== Serine/threonine-protein phosphatase CPPED1 (cpped1) in Danio rerio ==

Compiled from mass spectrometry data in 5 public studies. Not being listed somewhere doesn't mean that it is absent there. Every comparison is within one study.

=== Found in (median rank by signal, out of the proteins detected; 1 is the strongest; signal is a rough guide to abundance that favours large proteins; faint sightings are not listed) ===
gastrointestinal tract — no. 290 of 1700 (1 study)
retina — no. 660 of 1300 (1 study)
embryo — no. 1800 of 3800 (1 study)
ventricle — no. 3500 of 5000 (1 study)
PAC2 cells — no. 4400 of 6400 (1 study)

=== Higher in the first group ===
day 28 (late stationary phase) vs day 4 (early exponential phase), in zebrafish PAC2 embryonic cell line cultured cells: 1.6× (n=3)
day 18 (early stationary phase) vs day 7 (mid-exponential phase), in zebrafish PAC2 embryonic cell line cultured cells: 1.8× (n=3)